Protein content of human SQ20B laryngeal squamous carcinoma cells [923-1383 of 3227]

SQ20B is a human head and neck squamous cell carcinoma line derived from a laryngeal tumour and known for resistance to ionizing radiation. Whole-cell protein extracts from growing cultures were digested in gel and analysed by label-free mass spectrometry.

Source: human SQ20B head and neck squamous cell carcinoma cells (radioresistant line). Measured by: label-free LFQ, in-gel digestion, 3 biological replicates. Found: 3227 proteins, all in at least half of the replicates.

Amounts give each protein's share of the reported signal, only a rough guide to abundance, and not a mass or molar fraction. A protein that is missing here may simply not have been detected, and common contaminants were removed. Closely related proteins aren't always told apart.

923. NIPSNAP1 Protein NipSnap homolog 1  130 ppm
924. CSNK2A2 Casein kinase II subunit alpha'  130 ppm
925. RPRD1B Regulation of nuclear pre-mRNA domain-containing protein 1B  130 ppm
926. RNPEP Aminopeptidase B  130 ppm
927. MRPL12 39S ribosomal protein L12, mitochondrial  130 ppm
928. VASP Vasodilator-stimulated phosphoprotein  130 ppm
929. CLTA Clathrin light chain A  130 ppm
930. RCC2 Protein RCC2  130 ppm
931. TMPO Lamina-associated polypeptide 2, isoform alpha  130 ppm
932. EBNA1BP2 Probable rRNA-processing protein EBP2  130 ppm
933. PKP3 Plakophilin-3  130 ppm
934. EEF1E1 Eukaryotic translation elongation factor 1 epsilon-1  130 ppm
935. GLOD4 Glyoxalase domain-containing protein 4  130 ppm
936. ADSS2 Adenylosuccinate synthetase isozyme 2  130 ppm
937. SBDS Ribosome maturation protein SBDS  130 ppm
938. CLIC4 Chloride intracellular channel protein 4  130 ppm
939. FARSA Phenylalanine--tRNA ligase alpha subunit  130 ppm
940. PPP3CA Protein phosphatase 3 catalytic subunit alpha  130 ppm
941. PSMD8 26S proteasome non-ATPase regulatory subunit 8  130 ppm
942. MYG1 MYG1 exonuclease  120 ppm
943. SNX3 Sorting nexin-3  120 ppm
944. CSRP1 Cysteine and glycine-rich protein 1  120 ppm
945. LUC7L3 Luc7-like protein 3  120 ppm
946. SF3B3 Splicing factor 3B subunit 3  120 ppm
947. NHP2 H/ACA ribonucleoprotein complex subunit 2  120 ppm
948. RANBP2 E3 SUMO-protein ligase RanBP2  120 ppm
949. TXLNA Alpha-taxilin  120 ppm
950. PDCD10 Programmed cell death protein 10  120 ppm
951. ACTN2 Alpha-actinin-2  120 ppm
952. EDF1 Endothelial differentiation-related factor 1  120 ppm
953. USO1 General vesicular transport factor p115  120 ppm
954. STAT1 Signal transducer and activator of transcription 1-alpha/beta  120 ppm
955. NUDT5 ADP-sugar pyrophosphatase  120 ppm
956. MKI67 Antigen KI-67  120 ppm
957. HSPA4L Heat shock 70 kDa protein 4L  120 ppm
958. EHD2 EH domain-containing protein 2  120 ppm
959. TSR1 Pre-rRNA-processing protein TSR1 homolog  120 ppm
960. SAFB Scaffold attachment factor B1  120 ppm
961. RBM14 RNA-binding protein 14  120 ppm
962. DDX24 ATP-dependent RNA helicase DDX24  120 ppm
963. MYH10 Myosin-10  120 ppm
964. RCN2 Reticulocalbin-2  120 ppm
965. HSPBP1 Hsp70-binding protein 1  120 ppm
966. SEC23B Protein transport protein Sec23B  120 ppm
967. NAA50 N-alpha-acetyltransferase 50  120 ppm
968. GOLGA2 Golgin subfamily A member 2  120 ppm
969. NCEH1 Neutral cholesterol ester hydrolase 1  120 ppm
970. HSD17B12 Very-long-chain 3-oxoacyl-CoA reductase  120 ppm
971. STAT3 Signal transducer and activator of transcription 3  120 ppm
972. GNAI3 Guanine nucleotide-binding protein G(i) subunit alpha-3  120 ppm
973. GFPT1 Glutamine--fructose-6-phosphate aminotransferase [isomerizing] 1  120 ppm
974. FAM3C Protein FAM3C  120 ppm
975. SUCLG2 Succinate--CoA ligase [GDP-forming] subunit beta, mitochondrial  120 ppm
976. MSH2 DNA mismatch repair protein Msh2  120 ppm
977. CD2AP CD2-associated protein  120 ppm
978. TRIM16 Tripartite motif-containing protein 16  120 ppm
979. PDLIM5 PDZ and LIM domain protein 5  120 ppm
980. NHERF1 Na(+)/H(+) exchange regulatory cofactor NHE-RF1  120 ppm
981. CTSB Cathepsin B  120 ppm
982. PSMD14 26S proteasome non-ATPase regulatory subunit 14  120 ppm
983. ACTR1A Alpha-centractin  120 ppm
984. S100A16 Protein S100-A16  120 ppm
985. PNPT1 Polyribonucleotide nucleotidyltransferase 1, mitochondrial  110 ppm
986. TPM2 Tropomyosin beta chain  110 ppm
987. TRIP6 Thyroid receptor-interacting protein 6  110 ppm
988. MRTO4 mRNA turnover protein 4 homolog  110 ppm
989. CKAP5 Cytoskeleton-associated protein 5  110 ppm
990. SLC1A5 Neutral amino acid transporter B(0)  110 ppm
991. DNM2 Dynamin-2  110 ppm
992. LETM1 Mitochondrial proton/calcium exchanger protein  110 ppm
993. RAB2A Ras-related protein Rab-2A  110 ppm
994. LMAN2 Vesicular integral-membrane protein VIP36  110 ppm
995. RPS6KA1 Ribosomal protein S6 kinase  110 ppm
996. SMC1A Structural maintenance of chromosomes protein 1A  110 ppm
997. AK3 GTP:AMP phosphotransferase AK3, mitochondrial  110 ppm
998. DR1 Protein Dr1  110 ppm
999. SRM Spermidine synthase  110 ppm
1000. CLINT1 Clathrin interactor 1  110 ppm
1001. GMFB Glia maturation factor beta  110 ppm
1002. ACP1 Low molecular weight phosphotyrosine protein phosphatase  110 ppm
1003. RRAS2 Ras-related protein R-Ras2  110 ppm
1004. UBA6 Ubiquitin-like modifier-activating enzyme 6  110 ppm
1005. USP10 Ubiquitin carboxyl-terminal hydrolase 10  110 ppm
1006. OGFR Opioid growth factor receptor  110 ppm
1007. API5 Apoptosis inhibitor 5  110 ppm
1008. TUBB3 Tubulin beta-3 chain  110 ppm
1009. MRPS7 28S ribosomal protein S7, mitochondrial  110 ppm
1010. USP7 Ubiquitin carboxyl-terminal hydrolase 7  110 ppm
1011. SMS Spermine synthase  110 ppm
1012. EIF2AK2 Interferon-induced, double-stranded RNA-activated protein kinase  110 ppm
1013. RBM8A RNA-binding protein 8A  110 ppm, found in 2 of 3
1014. COPE Coatomer subunit epsilon  110 ppm
1015. IGF2BP1 Insulin-like growth factor 2 mRNA-binding protein 1  110 ppm
1016. ABCF2 ATP-binding cassette sub-family F member 2  110 ppm
1017. SRRM1 Serine/arginine repetitive matrix protein 1  110 ppm
1018. PSMD12 26S proteasome non-ATPase regulatory subunit 12  110 ppm
1019. BCCIP BRCA2 and CDKN1A-interacting protein  110 ppm
1020. SNRPG Small nuclear ribonucleoprotein G  110 ppm
1021. AKR1A1 Aldo-keto reductase family 1 member A1  110 ppm
1022. PUF60 Poly(U)-binding-splicing factor PUF60  110 ppm
1023. DDX46 Probable ATP-dependent RNA helicase DDX46  110 ppm
1024. UBAP2L Ubiquitin-associated protein 2-like  110 ppm
1025. CYRIB CYFIP-related Rac1 interactor B  110 ppm
1026. NIT2 Omega-amidase NIT2  110 ppm
1027. CARS Cysteine--tRNA ligase, cytoplasmic  110 ppm
1028. MTAP S-methyl-5-thioadenosine phosphorylase  110 ppm
1029. CRK Adapter molecule crk  110 ppm
1030. LAMP2 Lysosome-associated membrane glycoprotein 2  110 ppm
1031. BLVRB Flavin reductase (NADPH)  110 ppm
1032. PLP2 Proteolipid protein 2  110 ppm, found in 2 of 3
1033. ACSL3 Fatty acid CoA ligase Acsl3  110 ppm
1034. IDH3B Isocitrate dehydrogenase  100 ppm
1035. CCDC58 Coiled-coil domain-containing protein 58  100 ppm
1036. BRIX1 Ribosome biogenesis protein BRX1 homolog  100 ppm
1037. FKBP1A Peptidyl-prolyl cis-trans isomerase FKBP1A  100 ppm
1038. DLAT Dihydrolipoyllysine-residue acetyltransferase component of pyruvate dehydrogenase complex, mitochondrial  100 ppm
1039. SLC25A6 ADP/ATP translocase 3  100 ppm
1040. BICD2 Protein bicaudal D homolog 2  100 ppm
1041. EPB41L2 Band 4.1-like protein 2  100 ppm
1042. MRPS23 Small ribosomal subunit protein mS23  100 ppm
1043. DRG1 Developmentally-regulated GTP-binding protein 1  100 ppm
1044. CCAR1 Cell division cycle and apoptosis regulator protein 1  100 ppm
1045. NCBP1 Nuclear cap-binding protein subunit 1  100 ppm
1046. ECT2 Protein ECT2  100 ppm, found in 2 of 3
1047. PIK3R2 Phosphatidylinositol 3-kinase regulatory subunit beta  100 ppm
1048. CAPG Macrophage-capping protein  100 ppm
1049. MESD LRP chaperone MESD  100 ppm
1050. FDPS Farnesyl pyrophosphate synthase  100 ppm
1051. SMC4 Structural maintenance of chromosomes protein  100 ppm
1052. EDC4 Enhancer of mRNA-decapping protein 4  100 ppm
1053. SRP68 Signal recognition particle subunit SRP68  100 ppm
1054. DNAJB11 DnaJ homolog subfamily B member 11  99 ppm
1055. GTF2F1 General transcription factor IIF subunit 1  99 ppm
1056. SERPINB1 Leukocyte elastase inhibitor  99 ppm
1057. CCDC86 Coiled-coil domain-containing protein 86  99 ppm
1058. ZRANB2 Zinc finger Ran-binding domain-containing protein 2  99 ppm
1059. CPNE1 Copine-1  99 ppm
1060. PDS5A Sister chromatid cohesion protein PDS5 homolog A  98 ppm
1061. CHP1 Calcineurin B homologous protein 1  98 ppm
1062. RAP1GDS1 Rap1 GTPase-GDP dissociation stimulator 1  98 ppm
1063. GPX1 Glutathione peroxidase 1  98 ppm
1064. RFC2 Replication factor C subunit 2  98 ppm
1065. HUWE1 E3 ubiquitin-protein ligase HUWE1  98 ppm
1066. SEC24C Protein transport protein Sec24C  98 ppm
1067. CHERP Calcium homeostasis endoplasmic reticulum protein  98 ppm
1068. RPS29 Small ribosomal subunit protein uS14  98 ppm
1069. PPP1CB Serine/threonine-protein phosphatase PP1-beta catalytic subunit  98 ppm
1070. MSH6 DNA mismatch repair protein Msh6  97 ppm
1071. NRAS GTPase NRas  97 ppm
1072. FOSL1 Fos-related antigen 1  97 ppm
1073. NXN Nucleoredoxin  97 ppm
1074. MBNL1 Muscleblind-like protein 1  97 ppm
1075. TCEA1 Transcription elongation factor A protein 1  97 ppm
1076. DKC1 H/ACA ribonucleoprotein complex subunit DKC1  97 ppm
1077. ITGA3 Integrin alpha-3  97 ppm
1078. ADSL Adenylosuccinate lyase  96 ppm
1079. XPO5 Exportin-5  96 ppm
1080. ZFR Zinc finger RNA-binding protein  96 ppm
1081. CAB39 Calcium-binding protein 39  96 ppm
1082. MCTS1 Malignant T-cell-amplified sequence 1  96 ppm
1083. GPC1 Glypican-1  95 ppm
1084. F11R Junctional adhesion molecule A  95 ppm
1085. DNMT1 DNA (cytosine-5)-methyltransferase 1  95 ppm
1086. MRPS34 28S ribosomal protein S34, mitochondrial  95 ppm
1087. SDC1 Syndecan-1  95 ppm
1088. MMS19 MMS19 nucleotide excision repair protein homolog  95 ppm
1089. ARPC5 Actin-related protein 2/3 complex subunit 5  95 ppm
1090. PPP2R2A Serine/threonine-protein phosphatase 2A 55 kDa regulatory subunit B alpha isoform  94 ppm
1091. DNAJC7 DnaJ homolog subfamily C member 7  94 ppm
1092. UBE2S Ubiquitin-conjugating enzyme E2 S  94 ppm, found in 2 of 3
1093. PMPCA Mitochondrial-processing peptidase subunit alpha  94 ppm
1094. BRINP2 BMP/retinoic acid-inducible neural-specific protein 2  94 ppm, found in 2 of 3
1095. ZFPL1 Zinc finger protein-like 1  94 ppm
1096. RPP38 Ribonuclease P protein subunit p38  93 ppm
1097. FUBP3 Far upstream element-binding protein 3  93 ppm
1098. BCLAF1 Bcl-2-associated transcription factor 1  93 ppm
1099. SDHA Succinate dehydrogenase [ubiquinone] flavoprotein subunit, mitochondrial  93 ppm
1100. DDX6 Probable ATP-dependent RNA helicase DDX6  93 ppm
1101. PFDN4 Prefoldin subunit 4  93 ppm
1102. ATPAF1 ATP synthase mitochondrial F1 complex assembly factor 1  93 ppm, found in 2 of 3
1103. NUP155 Nuclear pore complex protein Nup155  92 ppm
1104. NT5E 5'-nucleotidase  92 ppm
1105. NAP1L4 Nucleosome assembly protein 1-like 4  92 ppm
1106. COL17A1 Collagen alpha-1(XVII) chain  92 ppm
1107. SRPK1 SRSF protein kinase 1  92 ppm
1108. SH3BGRL3 SH3 domain-binding glutamic acid-rich-like protein 3  91 ppm
1109. MT-CO2 Cytochrome c oxidase subunit 2  91 ppm, found in 2 of 3
1110. L1RE1 LINE-1 retrotransposable element ORF1 protein  91 ppm
1111. COPS2 COP9 signalosome complex subunit 2  91 ppm
1112. DLG1 Disks large homolog 1  91 ppm
1113. TRMT10C tRNA methyltransferase 10 homolog C  91 ppm
1114. DOHH Deoxyhypusine hydroxylase  91 ppm
1115. ITGA2 Integrin alpha-2  90 ppm
1116. BCAR1 Breast cancer anti-estrogen resistance protein 1  90 ppm
1117. NTMT1 N-terminal Xaa-Pro-Lys N-methyltransferase 1  90 ppm
1118. TARDBP TAR DNA-binding protein 43  90 ppm
1119. DYNC1I2 Cytoplasmic dynein 1 intermediate chain 2  90 ppm
1120. EIF1 Eukaryotic translation initiation factor 1  90 ppm
1121. SNAP23 Synaptosomal-associated protein 23  90 ppm
1122. CARHSP1 Calcium-regulated heat-stable protein 1  90 ppm
1123. GSTM3 Glutathione S-transferase Mu 3  89 ppm
1124. HIBADH 3-hydroxyisobutyrate dehydrogenase, mitochondrial  89 ppm
1125. ELOC Elongin-C  89 ppm
1126. CFL2 Cofilin-2  89 ppm
1127. SNX12 Sorting nexin-12  89 ppm
1128. TOMM70 Mitochondrial import receptor subunit TOM70  89 ppm
1129. PTGES2 Prostaglandin E synthase 2  89 ppm
1130. DLD Dihydrolipoyl dehydrogenase, mitochondrial  88 ppm
1131. CYFIP1 Cytoplasmic FMR1-interacting protein 1  88 ppm
1132. TUBG1 Tubulin gamma-1 chain  88 ppm
1133. UBE2V2 Ubiquitin-conjugating enzyme E2 variant 2  88 ppm
1134. PMM2 Phosphomannomutase  88 ppm
1135. HNRNPUL1 Heterogeneous nuclear ribonucleoprotein U-like protein 1  87 ppm
1136. PLS1 Plastin-1  87 ppm
1137. UGGT1 UDP-glucose:glycoprotein glucosyltransferase 1  87 ppm
1138. SEPTIN9 Septin-9  87 ppm
1139. PRMT1 Protein arginine N-methyltransferase 1  86 ppm
1140. RAB1B Ras-related protein Rab-1B  86 ppm
1141. INTS7 Integrator complex subunit 7  86 ppm, found in 2 of 3
1142. MOV10 Helicase MOV-10  86 ppm
1143. MTHFD2 Bifunctional methylenetetrahydrofolate dehydrogenase/cyclohydrolase, mitochondrial  85 ppm
1144. OGDH 2-oxoglutarate dehydrogenase, mitochondrial  85 ppm
1145. MTREX Exosome RNA helicase MTR4  85 ppm
1146. CGN Cingulin  85 ppm
1147. GGCT Gamma-glutamylcyclotransferase  85 ppm
1148. MYO6 Unconventional myosin-VI  85 ppm
1149. SUMF2 Sulfatase-modifying factor 2  85 ppm
1150. PITRM1 Presequence protease, mitochondrial  85 ppm
1151. FXR1 Fragile X mental retardation syndrome-related protein 1  85 ppm
1152. UQCRC1 Cytochrome b-c1 complex subunit 1, mitochondrial  85 ppm
1153. FAM21C WASH complex subunit FAM21C  85 ppm
1154. SCFD1 Sec1 family domain-containing protein 1  85 ppm
1155. SEC31A Protein transport protein Sec31A  84 ppm
1156. NIFK MKI67 FHA domain-interacting nucleolar phosphoprotein  84 ppm
1157. DCTPP1 dCTP pyrophosphatase 1  84 ppm
1158. NSDHL Sterol-4-alpha-carboxylate 3-dehydrogenase, decarboxylating  84 ppm
1159. IPO9 Importin-9  84 ppm
1160. KPNA3 Importin subunit alpha-4  84 ppm
1161. NOP2 28S rRNA (cytosine(4447)-C(5))-methyltransferase  84 ppm
1162. DDX27 Probable ATP-dependent RNA helicase DDX27  84 ppm
1163. LCP1 Plastin-2  83 ppm
1164. OCIAD2 OCIA domain-containing protein 2  83 ppm
1165. RRP12 RRP12-like protein  83 ppm
1166. SSR4 Translocon-associated protein subunit delta  83 ppm
1167. YAP1 Transcriptional coactivator YAP1  83 ppm
1168. ENAH Protein enabled homolog  83 ppm
1169. ADRM1 Proteasomal ubiquitin receptor ADRM1  83 ppm
1170. POLDIP2 Polymerase delta-interacting protein 2  83 ppm
1171. CPNE3 Copine-3  83 ppm
1172. TBC1D2 TBC1 domain family member 2A  83 ppm
1173. SEPT2 Septin-2  82 ppm
1174. ALDH7A1 Alpha-aminoadipic semialdehyde dehydrogenase  82 ppm
1175. TRIR Telomerase RNA component interacting RNase  82 ppm
1176. SCEL Sciellin  82 ppm
1177. RBM12 RNA-binding protein 12  82 ppm
1178. COPS8 COP9 signalosome complex subunit 8  81 ppm
1179. PPP6R3 Serine/threonine-protein phosphatase 6 regulatory subunit 3  81 ppm
1180. MAGOH Protein mago nashi homolog  81 ppm
1181. AP3B1 AP-3 complex subunit beta-1  81 ppm
1182. UCHL5 Ubiquitin carboxyl-terminal hydrolase isozyme L5  81 ppm
1183. FAM98A Protein FAM98A  81 ppm
1184. RPF2 Ribosome production factor 2 homolog  80 ppm
1185. COPZ1 Coatomer subunit zeta-1  80 ppm
1186. TMEM33 Transmembrane protein 33  80 ppm
1187. MEMO1 Protein MEMO1  80 ppm
1188. VPS4B Vacuolar protein sorting-associated protein 4B  80 ppm
1189. RELA Transcription factor p65  79 ppm
1190. IGF2BP2 Insulin-like growth factor 2 mRNA-binding protein 2  79 ppm
1191. KPNA6 Importin subunit alpha-7  79 ppm
1192. TWF2 Twinfilin-2  79 ppm
1193. PMPCB Mitochondrial-processing peptidase subunit beta  79 ppm
1194. TMED5 Transmembrane emp24 domain-containing protein 5  79 ppm
1195. TCERG1 Transcription elongation regulator 1  78 ppm
1196. TRIM25 E3 ubiquitin/ISG15 ligase TRIM25  78 ppm
1197. HNRNPH2 Heterogeneous nuclear ribonucleoprotein H2  78 ppm
1198. DDX42 ATP-dependent RNA helicase DDX42  78 ppm
1199. PIP4K2C Phosphatidylinositol 5-phosphate 4-kinase type-2 gamma  78 ppm
1200. TIPRL TIP41-like protein  78 ppm
1201. GBF1 Golgi-specific brefeldin A-resistance guanine nucleotide exchange factor 1  77 ppm
1202. VPS29 Vacuolar protein sorting-associated protein 29  77 ppm
1203. AP1G1 AP-1 complex subunit gamma-1  77 ppm
1204. TES Testin  77 ppm
1205. IDH2 Isocitrate dehydrogenase [NADP], mitochondrial  76 ppm
1206. HTATSF1 17S U2 SnRNP complex component HTATSF1  76 ppm
1207. SNRPE Small nuclear ribonucleoprotein E  76 ppm
1208. UBTF Nucleolar transcription factor 1  76 ppm
1209. SNAP29 Synaptosomal-associated protein 29  76 ppm
1210. DNPEP Aspartyl aminopeptidase  76 ppm
1211. HK1 Hexokinase-1  76 ppm
1212. UBL4A Ubiquitin-like protein 4A  76 ppm
1213. IARS2 Isoleucine--tRNA ligase, mitochondrial  76 ppm
1214. FLII Protein flightless-1 homolog  76 ppm
1215. STX7 Syntaxin-7  75 ppm
1216. EIF3S3 Eukaryotic translation initiation factor 3 subunit H  75 ppm
1217. EMC7 Endoplasmic reticulum membrane protein complex subunit 7  75 ppm
1218. MOB1A MOB kinase activator 1A  75 ppm
1219. SAE1 SUMO-activating enzyme subunit 1  75 ppm
1220. SART3 Spliceosome associated factor 3, U4/U6 recycling protein  75 ppm
1221. MPST 3-mercaptopyruvate sulfurtransferase  75 ppm
1222. PALM2AKAP2 PALM2-AKAP2 fusion protein  75 ppm
1223. NDRG3 Protein NDRG3  74 ppm
1224. SMNDC1 Survival of motor neuron-related-splicing factor 30  74 ppm
1225. RALB Ras-related protein Ral-B  74 ppm
1226. PRKAR1A cAMP-dependent protein kinase type I-alpha regulatory subunit  74 ppm
1227. P3H2 Prolyl 3-hydroxylase 2  74 ppm, found in 2 of 3
1228. PPP1R7 Protein phosphatase 1 regulatory subunit 7  74 ppm
1229. SRP9 Signal recognition particle 9 kDa protein  73 ppm
1230. NUDT15 Nucleotide triphosphate diphosphatase NUDT15  73 ppm
1231. SNX2 Sorting nexin-2  73 ppm
1232. PTPA Serine/threonine-protein phosphatase 2A activator  73 ppm
1233. SLC16A1 Monocarboxylate transporter 1  73 ppm
1234. PRMT5 Protein arginine N-methyltransferase 5  73 ppm
1235. BCAT1 Branched-chain-amino-acid aminotransferase, cytosolic  73 ppm
1236. WDR77 Methylosome protein WDR77  73 ppm
1237. NMT1 Glycylpeptide N-tetradecanoyltransferase 1  72 ppm
1238. ECH1 Delta(3,5)-Delta(2,4)-dienoyl-CoA isomerase, mitochondrial  72 ppm
1239. MANF Mesencephalic astrocyte-derived neurotrophic factor  72 ppm
1240. RDH11 Retinol dehydrogenase 11  72 ppm
1241. PRRC2A Protein PRRC2A  72 ppm
1242. SUCLA2 Succinate--CoA ligase [ADP-forming] subunit beta, mitochondrial  72 ppm
1243. NAPG Gamma-soluble NSF attachment protein  72 ppm
1244. BID BH3-interacting domain death agonist  72 ppm
1245. PAFAH1B3 Platelet-activating factor acetylhydrolase IB subunit alpha1  72 ppm
1246. CPSF7 Cleavage and polyadenylation specificity factor subunit 7  72 ppm
1247. SDF2L1 Stromal cell-derived factor 2-like protein 1  71 ppm
1248. FAF2 FAS-associated factor 2  71 ppm
1249. LIN7C Protein lin-7 homolog C  71 ppm
1250. PELP1 Proline-, glutamic acid- and leucine-rich protein 1  71 ppm
1251. MTPN Myotrophin  70 ppm
1252. NRD1 Nardilysin  70 ppm
1253. PAFAH1B2 Platelet-activating factor acetylhydrolase IB subunit alpha2  70 ppm
1254. OGA Protein O-GlcNAcase  70 ppm
1255. PBDC1 Protein PBDC1  70 ppm
1256. GNL2 Nucleolar GTP-binding protein 2  70 ppm
1257. SRA1 Steroid receptor RNA activator 1  70 ppm
1258. HDGFL2 Hepatoma-derived growth factor-related protein 2  70 ppm
1259. CLNS1A Methylosome subunit pICln  70 ppm
1260. GPX4 Glutathione peroxidase  70 ppm
1261. APEH Acylamino-acid-releasing enzyme  69 ppm
1262. NAPA Alpha-soluble NSF attachment protein  69 ppm
1263. PDLIM2 PDZ and LIM domain protein 2  69 ppm
1264. NUCKS1 Nuclear ubiquitous casein and cyclin-dependent kinase substrate 1  69 ppm
1265. CDK6 Cyclin-dependent kinase 6  69 ppm
1266. CORO1B Coronin-1B  69 ppm
1267. PPP4R1 Serine/threonine-protein phosphatase 4 regulatory subunit 1  69 ppm
1268. ACCS 1-aminocyclopropane-1-carboxylate synthase-like protein 1  68 ppm, found in 2 of 3
1269. DNAJC8 DnaJ homolog subfamily C member 8  68 ppm
1270. SPINT2 Kunitz-type protease inhibitor 2  68 ppm
1271. GTPBP4 GTP-binding protein 4  68 ppm
1272. NHP2L1 NHP2-like protein 1  68 ppm, found in 2 of 3
1273. TMEM43 Transmembrane protein 43  68 ppm
1274. GNS N-acetylglucosamine-6-sulfatase  68 ppm
1275. TRAPPC3 Trafficking protein particle complex subunit 3  68 ppm
1276. ANKRD2 Ankyrin repeat domain-containing protein 2  68 ppm
1277. ZNF185 Zinc finger protein 185  68 ppm
1278. PPA2 Inorganic pyrophosphatase 2, mitochondrial  68 ppm
1279. PPP2R5D Serine/threonine-protein phosphatase 2A 56 kDa regulatory subunit delta isoform  68 ppm
1280. CIRBP Cold-inducible RNA-binding protein  68 ppm
1281. EWSR1 RNA-binding protein EWS  67 ppm
1282. EPHA2 Ephrin type-A receptor 2  67 ppm
1283. MRPS25 Small ribosomal subunit protein mS25  67 ppm
1284. SCRN1 Secernin-1  67 ppm
1285. ELAC2 Zinc phosphodiesterase ELAC protein 2  67 ppm
1286. CNOT1 CCR4-NOT transcription complex subunit 1  67 ppm
1287. HLA-C HLA class I histocompatibility antigen, C alpha chain  66 ppm
1288. VAMP8 Vesicle-associated membrane protein 8  66 ppm
1289. GOLGB1 Golgin subfamily B member 1  66 ppm
1290. RBM4B Serine/threonine-protein kinase MST4  66 ppm
1291. PDCD6 Programmed cell death protein 6  66 ppm
1292. RFC3 Replication factor C subunit 3  66 ppm
1293. GPD2 Glycerol-3-phosphate dehydrogenase, mitochondrial  66 ppm, found in 2 of 3
1294. NUDT4 Diphosphoinositol polyphosphate phosphohydrolase 2  66 ppm
1295. MACF1 Microtubule-actin cross-linking factor 1, isoforms 1/2/3/5  66 ppm
1296. H1-10 Histone H1.10  66 ppm
1297. PPME1 Protein phosphatase methylesterase 1  66 ppm
1298. ILKAP Integrin-linked kinase-associated serine/threonine phosphatase 2C  65 ppm
1299. USP15 Ubiquitin carboxyl-terminal hydrolase 15  65 ppm
1300. LAD1 Ladinin-1  65 ppm
1301. STT3A Dolichyl-diphosphooligosaccharide--protein glycosyltransferase subunit STT3A  65 ppm
1302. PITPNA Phosphatidylinositol transfer protein alpha isoform  65 ppm
1303. PTGFRN Prostaglandin F2 receptor negative regulator  65 ppm
1304. STOML2 Stomatin-like protein 2, mitochondrial  65 ppm
1305. RMDN1 Regulator of microtubule dynamics protein 1  65 ppm
1306. PEA15 Astrocytic phosphoprotein PEA-15  65 ppm
1307. ENOPH1 Enolase-phosphatase E1  65 ppm
1308. SOD2 Superoxide dismutase  65 ppm
1309. SCO1 Protein SCO1 homolog, mitochondrial  65 ppm
1310. AASDHPPT L-aminoadipate-semialdehyde dehydrogenase-phosphopantetheinyl transferase  64 ppm
1311. SUCLG1 Succinate--CoA ligase [ADP/GDP-forming] subunit alpha, mitochondrial  64 ppm, found in 2 of 3
1312. NUFIP2 FMR1-interacting protein NUFIP2  64 ppm
1313. NCAPH Condensin complex subunit 2  64 ppm
1314. POLE3 DNA polymerase epsilon subunit 3  64 ppm, found in 2 of 3
1315. PPID Peptidyl-prolyl cis-trans isomerase D  64 ppm
1316. SURF2 Surfeit locus protein 2  64 ppm
1317. EIF1AD Probable RNA-binding protein EIF1AD  64 ppm
1318. MCMBP Mini-chromosome maintenance complex-binding protein  64 ppm
1319. AP2A1 AP-2 complex subunit alpha-1  64 ppm
1320. DBN1 Drebrin  63 ppm
1321. NUDCD2 NudC domain-containing protein 2  63 ppm
1322. HDAC1 Histone deacetylase 1  63 ppm
1323. PSPC1 Paraspeckle component 1  63 ppm
1324. ERLIN2 Erlin-2  63 ppm
1325. TYMS Thymidylate synthase  63 ppm
1326. SNRNP40 U5 small nuclear ribonucleoprotein 40 kDa protein  63 ppm
1327. LUZP1 Leucine zipper protein 1  63 ppm
1328. CSRP2 Cysteine and glycine-rich protein 2  63 ppm
1329. POR NADPH--cytochrome P450 reductase  63 ppm
1330. MAGEA4 Melanoma-associated antigen 4  63 ppm
1331. CTSC Dipeptidyl peptidase 1  62 ppm
1332. ACAA1 3-ketoacyl-CoA thiolase, peroxisomal  62 ppm
1333. ADI1 Acireductone dioxygenase  62 ppm
1334. DDX23 Probable ATP-dependent RNA helicase DDX23  62 ppm
1335. MRPS18B Small ribosomal subunit protein mS40  62 ppm
1336. RFC5 Replication factor C subunit 5  62 ppm
1337. EBP 3-beta-hydroxysteroid-Delta(8),Delta(7)-isomerase  62 ppm
1338. RNASEH2A Ribonuclease H2 subunit A  62 ppm
1339. LAMTOR1 Ragulator complex protein LAMTOR1  62 ppm
1340. NDRG1 Protein NDRG1  62 ppm
1341. NRBP1 Nuclear receptor-binding protein  62 ppm
1342. PIN1 Peptidyl-prolyl cis-trans isomerase NIMA-interacting 1  62 ppm
1343. RPA2 Replication protein A 32 kDa subunit  61 ppm
1344. TXNDC9 Thioredoxin domain-containing protein 9  61 ppm
1345. NCAPG Condensin complex subunit 3  61 ppm
1346. IGBP1 Immunoglobulin-binding protein 1  61 ppm
1347. ARL3 ADP-ribosylation factor-like protein 3  61 ppm
1348. GRSF1 G-rich sequence factor 1  61 ppm
1349. PPP2R1B Serine/threonine-protein phosphatase 2A 65 kDa regulatory subunit A beta isoform  61 ppm
1350. PICALM Phosphatidylinositol-binding clathrin assembly protein  61 ppm
1351. RBM17 Splicing factor 45  61 ppm, found in 2 of 3
1352. OTUD6B OTU domain-containing protein 6B  61 ppm
1353. CPOX Oxygen-dependent coproporphyrinogen-III oxidase, mitochondrial  61 ppm
1354. SELH Selenoprotein H  60 ppm
1355. ATP6V1D V-type proton ATPase subunit D  60 ppm
1356. KPNA4 Importin subunit alpha-3  60 ppm
1357. ANXA6 Annexin  60 ppm, found in 2 of 3
1358. FTSJ3 pre-rRNA 2'-O-ribose RNA methyltransferase FTSJ3  60 ppm
1359. SPAG5 Sperm-associated antigen 5  60 ppm
1360. BTF3L4 Transcription factor BTF3 homolog 4  60 ppm
1361. YARS2 Tyrosine--tRNA ligase, mitochondrial  60 ppm
1362. UBA5 Ubiquitin-like modifier-activating enzyme 5  60 ppm
1363. B2M Beta-2-microglobulin  60 ppm
1364. SCP2 Sterol carrier protein 2  60 ppm
1365. TSFM Elongation factor Ts, mitochondrial  60 ppm
1366. TWF1 Twinfilin-1  60 ppm
1367. UBE2H Ubiquitin-conjugating enzyme E2 H  60 ppm
1368. CAT Catalase  60 ppm
1369. RPA1 Replication protein A 70 kDa DNA-binding subunit  60 ppm
1370. METAP1 Methionine aminopeptidase 1  60 ppm
1371. COX5B Cytochrome c oxidase subunit 5B, mitochondrial  60 ppm
1372. PSM8 Proteasome subunit beta type  60 ppm
1373. HTATIP2 Protein HTATIP2  60 ppm
1374. BAG2 BAG family molecular chaperone regulator 2  59 ppm
1375. GALE UDP-glucose 4-epimerase  59 ppm
1376. OPA1 Dynamin-like GTPase OPA1, mitochondrial  59 ppm
1377. PPP1R13L RelA-associated inhibitor  59 ppm
1378. PSMD10 26S proteasome non-ATPase regulatory subunit 10  59 ppm
1379. ASNS Asparagine synthetase [glutamine-hydrolyzing]  59 ppm
1380. XPOT Exportin-T  59 ppm
1381. MTHFD1L Monofunctional C1-tetrahydrofolate synthase, mitochondrial  59 ppm
1382. GEMIN5 Gem-associated protein 5  59 ppm
1383. COPS6 COP9 signalosome complex subunit 6  59 ppm